Mesocricetus auratus Protein NipSnap homolog 2 isoform X2 (Nipsnap2)

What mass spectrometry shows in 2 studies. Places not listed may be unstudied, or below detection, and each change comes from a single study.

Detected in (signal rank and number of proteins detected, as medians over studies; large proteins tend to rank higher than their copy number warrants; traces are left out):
* inferior colliculus [no. 380 of 5000 (1 study)]
* BHK-21 cells [no. 2100 of 7000 (1 study)]

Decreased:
* 4 °C cold exposure vs 37 °C — hamster BHK-21 fibroblast cells — 1.6-fold (n=4)